Title: At3g51510 ((thale cress) hypothetical protein), Arabidopsis thaliana

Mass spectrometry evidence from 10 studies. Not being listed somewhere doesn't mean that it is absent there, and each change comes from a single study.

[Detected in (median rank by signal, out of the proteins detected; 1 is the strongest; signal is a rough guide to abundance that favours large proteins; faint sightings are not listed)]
leaf [#1600 of 3100 (2 studies)]
whole plant [#2500 of 4500 (2 studies, 2100 to 2900)]
seedling [#3300 of 5800 (2 studies, 3200 to 3500)]

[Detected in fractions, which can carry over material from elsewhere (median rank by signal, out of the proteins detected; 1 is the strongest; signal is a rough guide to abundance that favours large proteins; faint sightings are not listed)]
shoot, thylakoids [#190 of 2600 (1 study)]

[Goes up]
Arabidopsis thaliana cell suspension cultures; light-grown vs dark-grown: quantified only in light (n=4)

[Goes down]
leaves of mature rosette of Arabidopsis thaliana; ciaf1-1 mutant vs wild type Col-0: 1.4x (n=2)
leaves of 28-day-old Arabidopsis thaliana plants; pNHP1 line vs wild type: 1.6x (n=3)
leaves of 28-day-old Arabidopsis thaliana plants; pNHP2 line vs wild type: 1.6x (n=3)